**probable 5,10-methylenetetrahydrofolate reductase (mer) in Haloferax volcanii**

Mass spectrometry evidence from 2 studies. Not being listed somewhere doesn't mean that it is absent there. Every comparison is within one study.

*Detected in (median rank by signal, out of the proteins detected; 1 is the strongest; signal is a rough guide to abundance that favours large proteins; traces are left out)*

- cultured cells — no. 590 of 2200 (1 study)

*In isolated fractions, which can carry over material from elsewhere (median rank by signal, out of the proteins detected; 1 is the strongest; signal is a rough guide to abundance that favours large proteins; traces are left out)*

- cultured cells, soluble fraction — no. 250 of 2200 (1 study)
- cultured cells, membranes — no. 600 of 2200 (1 study)